# Cacnb1 – Voltage-dependent L-type calcium channel subunit beta-1 in Rattus norvegicus [P54283]

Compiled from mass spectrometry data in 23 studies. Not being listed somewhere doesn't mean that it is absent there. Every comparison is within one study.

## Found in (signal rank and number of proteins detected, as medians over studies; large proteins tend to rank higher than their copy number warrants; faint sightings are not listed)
- skeletal muscle; no. 430 of 2600 (2 studies, 340 to 510)
- plantaris muscle; no. 330 of 1100 (1 study)
- tibialis anterior muscle; no. 260 of 640 (1 study)
- muscle; no. 450 of 1400 (1 study)
- gastrocnemius muscle; no. 280 of 400 (1 study)
- medial prefrontal cortex; no. 990 of 4500 (1 study)
- hippocampus; no. 1300 of 5200 (6 studies, 820 to 3800)
- nucleus accumbens; no. 1400 of 5900 (2 studies, 1200 to 1600)
- medial amygdala; no. 1400 of 4500 (1 study)
- lateral septum; no. 1500 of 3800 (1 study)
- cortical neurons; no. 2600 of 4700 (1 study)
- brain; no. 3100 of 5500 (2 studies, 1400 to 4800)
- frontal cortex; no. 3600 of 6700 (1 study)
- neurointermediate lobe of pituitary; no. 4300 of 7400 (2 studies, 3800 to 4800)

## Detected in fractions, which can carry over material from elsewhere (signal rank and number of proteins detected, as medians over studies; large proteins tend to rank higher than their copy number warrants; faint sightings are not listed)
- hippocampus, synaptoneurosomes; no. 1100 of 3800 (1 study)

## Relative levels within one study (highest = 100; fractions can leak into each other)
- skeletal muscle 100, brain 15

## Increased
- 1 day of differentiation vs undifferentiated myoblasts, in membrane-enriched fraction of rat L6 myoblast cell line differentiated into myotubes: 2.1-fold (n=3)
- 3 days of differentiation vs undifferentiated myoblasts, in membrane-enriched fraction of rat L6 myoblast cell line differentiated into myotubes: 3.6-fold (n=3)
- 7-day myotubes vs undifferentiated myoblasts, in membrane-enriched fraction of rat L6 myoblast cell line differentiated into myotubes: 6.2-fold (n=3)

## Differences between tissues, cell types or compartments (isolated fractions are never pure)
- skeletal muscle vs liver, both fresh frozen, in Rattus norvegicus: quantified only in muscle frozen (n=4)
- skeletal muscle vs heart, in Rattus norvegicus: 49-fold higher (n=8, technical repeats)

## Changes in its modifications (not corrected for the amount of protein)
- S183 phosphorylation (P54283): thapsigargin vs untreated, in differentiated rat L6 myotubes: quantified only in thapsigargin (n=4)
- S186 phosphorylation (P54283): DNP vs untreated, in differentiated rat L6 myotubes: 4.7-fold lower (n=4)
- S186 phosphorylation (P54283): aripiprazole vs untreated, in differentiated rat L6 myotubes: 2.4-fold lower (n=4)
- S186 phosphorylation (P54283): thapsigargin vs untreated, in differentiated rat L6 myotubes: 2.1-fold higher (n=4)
- S190 phosphorylation (P54283): berberine vs untreated, in differentiated rat L6 myotubes: 3.8-fold higher (n=4)
- S190 phosphorylation (P54283): DNP vs untreated, in differentiated rat L6 myotubes: 25-fold higher (n=4)
- S190 phosphorylation (P54283): aripiprazole vs untreated, in differentiated rat L6 myotubes: 8.5-fold higher (n=4)
- S190 phosphorylation (P54283): AICAR and A-769662 vs untreated, in differentiated rat L6 myotubes: 4.1-fold higher (n=3)
- S190 phosphorylation (P54283): hyperosmotic stress vs untreated, in differentiated rat L6 myotubes: 4.9-fold higher (n=3)
- S191 phosphorylation (P54283): thapsigargin vs untreated, in differentiated rat L6 myotubes: 3.1-fold higher (n=4)
- S193 phosphorylation (P54283): DNP vs untreated, in differentiated rat L6 myotubes: 7.7-fold higher (n=4)
- S193 phosphorylation (P54283): aripiprazole vs untreated, in differentiated rat L6 myotubes: 2.7-fold higher (n=4)
- S193 phosphorylation (P54283): thapsigargin vs untreated, in differentiated rat L6 myotubes: 3.2-fold higher (n=4)
- S193 phosphorylation (P54283): hyperosmotic stress vs untreated, in differentiated rat L6 myotubes: 2.6-fold higher (n=3)
- S44 phosphorylation (P54283): DNP vs untreated, in differentiated rat L6 myotubes: 6-fold lower (n=4)
- S44 phosphorylation (P54283): aripiprazole vs untreated, in differentiated rat L6 myotubes: 2.5-fold lower (n=4)
- S44 phosphorylation (P54283): hyperosmotic stress vs untreated, in differentiated rat L6 myotubes: 1.6-fold lower (n=3)
- S47 phosphorylation (P54283): DNP vs untreated, in differentiated rat L6 myotubes: 2.4-fold lower (n=4)
- S47 phosphorylation (P54283): aripiprazole vs untreated, in differentiated rat L6 myotubes: 3.1-fold lower (n=4)
- S47 phosphorylation (P54283): AICAR and A-769662 vs untreated, in differentiated rat L6 myotubes: 1.8-fold lower (n=3)
- S47 phosphorylation (P54283): hyperosmotic stress vs untreated, in differentiated rat L6 myotubes: 2.1-fold higher (n=3)
- S53 phosphorylation (P54283): DNP vs untreated, in differentiated rat L6 myotubes: 2.8-fold lower (n=4)
- S53 phosphorylation (P54283): aripiprazole vs untreated, in differentiated rat L6 myotubes: 2-fold lower (n=4)
- S53 phosphorylation (P54283): hyperosmotic stress vs untreated, in differentiated rat L6 myotubes: 1.5-fold lower (n=3)